**DAGLB Diacylglycerol lipase-beta, Homo sapiens (entries 1 to 221 of 443)**

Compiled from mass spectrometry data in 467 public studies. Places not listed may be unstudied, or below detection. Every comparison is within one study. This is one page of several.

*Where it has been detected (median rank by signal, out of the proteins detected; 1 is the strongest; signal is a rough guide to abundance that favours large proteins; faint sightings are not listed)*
Panc 10.05 cells [#1500 of 5500 (1 study)]
GAMG cells [#1700 of 7000 (2 studies, 1600 to 1700)]
H226 cells [#1200 of 3100 (1 study)]
RMG-1 cells [#1100 of 2500 (1 study)]
induced hepatocytes [#1800 of 5900 (1 study)]
U1 cells (Homo sapiens with Human immunodeficiency virus 1) [#1900 of 6400 (1 study)]
blood [#1400 of 3400 (1 study)]
U2OS cells [#1800 of 5000 (19 studies, middle half 1500 to 2400)]
liver sinusoidal endothelial cells [#2100 of 6800 (1 study)]
pelvis bone marrow [#1900 of 5500 (1 study)]
oocytes [#1100 of 1900 (1 study)]
THP-1 cells [#2100 of 6100 (9 studies, middle half 1800 to 2500)]
bronchoalveolar lavage fluid [#1800 of 4600 (1 study)]
Kasumi-1 cells [#2100 of 5900 (1 study)]
CA1 region of hippocampus [#2000 of 5300 (1 study)]
MFM223 and MDA-MB-231 cells [#2300 of 6900 (1 study)]
BT-549 cells [#2300 of 7000 (3 studies, 2300 to 2400)]
SK-MEL-147 cells [#2500 of 8000 (1 study)]
organotypic epidermis [#2300 of 6700 (1 study)]
pancreatic islets [#1900 of 4700 (1 study)]
glioma stem cells [#2400 of 7000 (3 studies, 1600 to 3600)]
iPSC-derived microglia [#2300 of 6700 (2 studies, 1700 to 3000)]
ME-1 cells [#2200 of 5800 (1 study)]
BLM cells [#2600 of 7700 (1 study)]
BxPC-3 cells [#1800 of 3400 (2 studies)]
monocytes [#1600 of 2800 (1 study)]
MDA-MB-231-LM2 cells [#2300 of 5600 (1 study)]
THP-1 macrophages [#2300 of 5600 (4 studies, 1800 to 3500)]
blood neutrophils [#2000 of 4000 (7 studies, 1400 to 2800)]
brain [#2500 of 6300 (1 study)]
intermediate monocytes [#2000 of 4100 (1 study)]
NCI-H1975 cells [#2800 of 7900 (1 study)]
MelJuSo cells [#2600 of 6700 (1 study)]
NALM-6 cells [#2800 of 8100 (1 study)]
vertebra bone marrow [#2300 of 5400 (1 study)]
LPS141 cells [#2900 of 8200 (1 study)]
limbal epithelial stem cells [#2000 of 4100 (1 study)]
hepatic stellate cells [#2600 of 6400 (1 study)]
iPSC-derived macrophages [#2300 of 5300 (3 studies, 2000 to 4300)]
umbilical vein endothelial cells [#2600 of 6500 (1 study)]
germinal vesicle oocytes [#2500 of 6000 (1 study)]
mobilized peripheral blood CD34+ cells [#3000 of 8300 (1 study)]
monocytes (Homo sapiens with Zika virus) [#1700 of 2800 (1 study)]
A431 cells [#2900 of 8000 (2 studies, 2800 to 3100)]
OECM-1 cells [#2700 of 6700 (1 study)]
AML cells [#2600 of 6000 (3 studies, 2100 to 4400)]
SK-MEL-2 cells [#3000 of 8000 (1 study)]
2-cell embryo [#2600 of 6100 (1 study)]
SK-BR-3 cells [#2500 of 5700 (2 studies, 2400 to 2600)]
AML blasts [#2500 of 5800 (2 studies, 2200 to 2900)]
microglia [#2800 of 7200 (1 study)]
NCI-H1568 cells [#2800 of 7200 (1 study)]
A549 cells (Homo sapiens with Influenza A virus) [#3100 of 8800 (2 studies, 3000 to 3300)]
HL-60 cells [#2500 of 5700 (1 study)]
SaOS-2 cells [#2500 of 5400 (2 studies, 2300 to 2600)]
low-density neutrophils [#1900 of 3200 (1 study)]
sputum [#1700 of 2600 (1 study)]
SNU-423 cells [#2800 of 6600 (1 study)]
colorectal cancer organoids [#2700 of 6300 (2 studies, 2000 to 3400)]
hepatocyte-like cells [#1900 of 3300 (1 study)]
U-87 MG cells [#3000 of 7900 (2 studies, 2700 to 3400)]
CD34+ bone marrow cells [#2200 of 4100 (1 study)]
leukemic stem/progenitor cells [#3100 of 7800 (1 study)]
head and neck squamous cell carcinoma tumor [#3400 of 9200 (1 study)]
MCF-7 cells [#3000 of 7200 (15 studies, middle half 2400 to 3600)]
induced neurons [#3300 of 8700 (2 studies, 3100 to 3500)]
cortical organoids [#2500 of 4900 (1 study)]
pelvis [#2600 of 5400 (1 study)]
AC16 cells [#2900 of 6500 (2 studies, 2800 to 3000)]
SF188 cells [#1900 of 2800 (1 study)]
dermal fibroblasts [#2700 of 5700 (4 studies, 1300 to 4700)]
entorhinal cortex [#2500 of 4800 (1 study)]
monocyte-derived macrophages [#2700 of 5700 (6 studies, 960 to 3300)]
MIA PaCa-2 cells [#3000 of 6800 (5 studies, 2500 to 3800)]
LM2 cells [#3100 of 7400 (1 study)]
T47D cells [#2800 of 5900 (3 studies, 2400 to 3400)]
lung [#3400 of 8800 (3 studies, 3200 to 3500)]
macrophages [#2200 of 3600 (2 studies, 1700 to 2700)]
TEX cells [#3000 of 6800 (1 study)]
hippocampus [#2700 of 5300 (1 study)]
peripheral blood leukemia cells [#2800 of 5600 (3 studies, 2500 to 3000)]
synovial membrane [#3100 of 7000 (1 study)]
MDA-MB-468 cells [#3000 of 6700 (3 studies, 2500 to 3900)]
peripheral blood AML blasts [#2800 of 5500 (1 study)]
HGEK-16 gingival keratinocytes (Homo sapiens with Aggregatibacter aphrophilus with Aggregatibacter actinomycetemcomitans) [#2100 of 3300 (1 study)]
valve interstitial cells [#3200 of 7600 (1 study)]
BT-20 cells [#3400 of 8100 (1 study)]
skull [#2700 of 5100 (1 study)]
glioblastoma stem cells [#2000 of 2900 (2 studies, 1700 to 2300)]
SW480 cells [#3200 of 7400 (6 studies, 2200 to 4400)]
Ewing sarcoma cells [#3200 of 7300 (1 study)]
Hep3B2.1-7 cells [#3000 of 6600 (1 study)]
CD4+ T cells [#3300 of 7700 (1 study)]
bile duct [#2600 of 4600 (1 study)]
MKL-1 cells (Homo sapiens with Merkel cell polyomavirus) [#2400 of 3900 (1 study)]
hTERT RPE-1 cells [#3400 of 7800 (2 studies, 3100 to 3600)]
kidney tubular epithelial cells [#3700 of 9200 (1 study)]
ML-2 cells [#2900 of 5800 (1 study)]
1321N1 cells [#4000 of 11000 (1 study)]
neutrophils [#2200 of 3200 (3 studies, 1300 to 3100)]
adrenal gland [#3200 of 6900 (2 studies, 3000 to 3500)]
H4 cells [#2800 of 5100 (1 study)]
skin organoid epidermis [#3300 of 7100 (1 study)]
vertebra [#3000 of 5700 (1 study)]
A1847 cells [#2600 of 4400 (1 study)]
hepatocytes [#2800 of 5100 (1 study)]
NCI-H2030 cells [#3500 of 7900 (1 study)]
THP-1 macrophages (Homo sapiens with Vaccinia virus) [#3300 of 7200 (1 study)]
MDA-MB-231 cells [#3200 of 6600 (11 studies, middle half 2500 to 3700)]
NT2-D1 cells [#2700 of 4800 (1 study)]
PC-3 cells [#3300 of 6900 (5 studies, 2300 to 4700)]
cultured cancer cells [#3600 of 8300 (1 study)]
perirhinal cortex [#2800 of 4900 (1 study)]
Huh7 cells (Homo sapiens with Severe acute respiratory syndrome coronavirus 2) [#3500 of 7600 (1 study)]
pleura [#3000 of 5500 (1 study)]
BT-474 cells [#3500 of 7700 (2 studies, 2800 to 4200)]
iPSC-derived neurons [#3500 of 7600 (2 studies, 2900 to 4000)]
HGEK-16 gingival keratinocytes (Homo sapiens with Aggregatibacter actinomycetemcomitans) [#2300 of 3300 (1 study)]
LNCaP cells [#3200 of 6300 (1 study)]
MM.1S cells [#3300 of 6800 (5 studies, 3000 to 4800)]
A549 cells [#3400 of 7300 (16 studies, middle half 2800 to 3900)]
Huh7 cells [#3500 of 7500 (6 studies, 2900 to 5700)]
PL-21 cells [#3100 of 5700 (1 study)]
1BR3-hTERT cells [#3500 of 7400 (1 study)]
COR-L24 cells [#3700 of 8500 (1 study)]
PLB-985 cells [#3100 of 5900 (1 study)]
Caco-2 cells [#3500 of 7400 (1 study)]
U937 cells [#3200 of 6100 (4 studies, 2200 to 3300)]
Mono-Mac-6 cells [#3200 of 6000 (1 study)]
brain organoids (Homo sapiens with Oropouche virus) [#3000 of 5200 (1 study)]
RH36 cells [#2700 of 4300 (1 study)]
fibroblasts (Homo sapiens with Human betaherpesvirus 5) [#3400 of 6900 (1 study)]
Huh7 cells (Homo sapiens with SARS coronavirus) [#3300 of 6500 (1 study)]
A549 cells (Homo sapiens with Human adenovirus C serotype 5) [#3100 of 5600 (1 study)]
monocyte-derived mature dendritic cells [#2600 of 3800 (1 study)]
SW1463 cells [#3800 of 8600 (1 study)]
skeletal muscle myotubes [#2500 of 3600 (1 study)]
293T cells [#3600 of 7600 (1 study)]
iPSC-derived cortical neurons [#2800 of 4600 (1 study)]
embryoid bodies [#4100 of 9500 (1 study)]
LS180 cells [#4300 of 11000 (1 study)]
Caco-2 cells (Homo sapiens with Severe acute respiratory syndrome coronavirus 2) [#3600 of 7400 (1 study)]
293T cells (Homo sapiens with Severe acute respiratory syndrome coronavirus 2) [#3600 of 7600 (1 study)]
SUM159PT cells [#3100 of 5600 (4 studies, 3000 to 3300)]
frontal cortex [#2700 of 4100 (1 study)]
MM6 cells [#3200 of 5900 (1 study)]
IMR-90 cells [#3600 of 7500 (1 study)]
breast tumor [#3500 of 6700 (1 study)]
HAP1 cells [#3600 of 7100 (9 studies, middle half 3500 to 3700)]
monocyte-derived mature dendritic cells (Homo sapiens with Human alphaherpesvirus 2) [#2600 of 3800 (1 study)]
iPSC-derived retinal pigment epithelium [#3700 of 7600 (1 study)]
MCF7 and T47D cells [#3700 of 7400 (1 study)]
embryonic stem cells [#3600 of 7200 (5 studies, 3500 to 6100)]
MEL202 R625G-DEG cells [#3800 of 7900 (1 study)]
iPSC-derived astrocytes [#3500 of 6800 (3 studies, 3200 to 3700)]
DLD-1 cells [#4000 of 8900 (3 studies, 3800 to 4800)]
MV4-11 cells [#3600 of 7000 (4 studies, 2400 to 3900)]
DU145 cells [#3400 of 6200 (2 studies, 2600 to 4100)]
cholangiocytes [#3700 of 7500 (1 study)]
TT cells [#3900 of 8100 (1 study)]
MRC-5 cells [#3300 of 5900 (1 study)]
MRC-5 cells (Homo sapiens with Simian adenovirus Y25 with Severe acute respiratory syndrome coronavirus 2) [#3300 of 5900 (1 study)]
Huh7 cells (Homo sapiens with MERS coronavirus) [#3600 of 6900 (1 study)]
cervical squamous cell carcinoma cells [#3400 of 6300 (1 study)]
iPSC-derived neural cells [#3900 of 8300 (1 study)]
OCI-AML2 cells [#3400 of 6100 (1 study)]
fibroblasts (Homo sapiens with Murine respirovirus) [#3700 of 7300 (1 study)]
HaCaT cells [#4000 of 8400 (3 studies, 3500 to 4500)]
A-498 cells [#3800 of 7400 (1 study)]
JJN-3 cells [#4000 of 8400 (1 study)]
gingival fibroblasts (Homo sapiens with Human alphaherpesvirus 1) [#3200 of 5200 (1 study)]
proximal tubular epithelial cells [#3500 of 6400 (1 study)]
LS1034 cells [#3900 of 7900 (1 study)]
cerebral organoids [#3800 of 7500 (3 studies, 3500 to 4000)]
temporal cortex [#3100 of 4800 (2 studies, 2500 to 3600)]
HFFF-TERT fibroblasts (Homo sapiens with Human betaherpesvirus 5) [#3900 of 7800 (1 study)]
D283 Med cells [#4300 of 9600 (1 study)]
induced pluripotent stem cells [#3900 of 7800 (10 studies, middle half 3500 to 4400)]
A375R cells [#3400 of 5600 (1 study)]
SCaBER cells [#3300 of 5400 (1 study)]
HPNE cells [#3100 of 4900 (1 study)]
iPSC-derived dopaminergic neurons [#4200 of 8800 (1 study)]
Hs 578T cells [#3400 of 5800 (1 study)]
K562 cells [#4000 of 8100 (3 studies, 3800 to 5300)]
RD cells [#3900 of 7700 (2 studies, 3400 to 4400)]
HCCLM3 cells [#3400 of 5800 (1 study)]
retinal pigment epithelium [#3800 of 7100 (1 study)]
HFFF-TERT fibroblasts (Homo sapiens with Vaccinia virus) [#3600 of 6500 (2 studies, 2800 to 4500)]
Calu-3 cells [#3900 of 7400 (2 studies, 3300 to 4500)]
cultured adipocytes [#3500 of 6000 (1 study)]
A673 cells [#3500 of 5900 (2 studies, 3400 to 3600)]
KYSE-270 cells [#4100 of 8300 (1 study)]
fibroblasts [#3900 of 7300 (3 studies, 3800 to 4300)]
gastric cancer cell lines [#4000 of 7500 (1 study)]
neural progenitor cells [#4000 of 7500 (2 studies, 2900 to 5000)]
Capan-2 cells [#3200 of 4900 (1 study)]
A549 cells (Homo sapiens with Simian adenovirus Y25 with Severe acute respiratory syndrome coronavirus 2) [#3700 of 6400 (1 study)]
PNT1A cells [#3300 of 5300 (1 study)]
mesangial cells [#3800 of 6800 (1 study)]
cerebral cortex [#3600 of 6100 (2 studies, 3500 to 3700)]
SKM-1 cells [#3600 of 6000 (1 study)]
HFFF-TERT fibroblasts [#3700 of 6400 (2 studies, 2900 to 4500)]
lung adenocarcinoma cells [#3900 of 7100 (2 studies, 2600 to 5200)]
colorectal tumor [#4200 of 8000 (2 studies, 3200 to 5100)]
OCI-AML5 cells [#3600 of 5900 (1 study)]
H1299 cells [#4000 of 7500 (2 studies, 3200 to 4900)]
pancreatic tumor [#4200 of 8200 (2 studies, 3600 to 4800)]
SW1990 cells [#3900 of 7000 (1 study)]
THP-1 cells (Homo sapiens with Semliki Forest virus) [#3300 of 4900 (1 study)]
HPAF-II cells [#3300 of 4900 (1 study)]
HEK293 cells [#4000 of 7200 (19 studies, middle half 3300 to 4500)]
tumor pericytes [#3500 of 5600 (1 study)]
LP-1 cells [#4200 of 8100 (1 study)]
Calu-3 cells (Homo sapiens with Severe acute respiratory syndrome coronavirus 2) [#4100 of 7400 (3 studies, 3400 to 4400)]
liver spheroids [#3600 of 5900 (1 study)]
glioblastoma cells [#4000 of 7200 (3 studies, 3800 to 6800)]
EGI-1 cells [#3600 of 5800 (1 study)]
KG-1 cells [#3700 of 6000 (1 study)]
osteosarcoma cells [#4000 of 7100 (1 study)]
melanoma [#4100 of 7400 (2 studies, 3800 to 4400)]
Panc-1 cells [#3900 of 6600 (5 studies, 2900 to 4900)]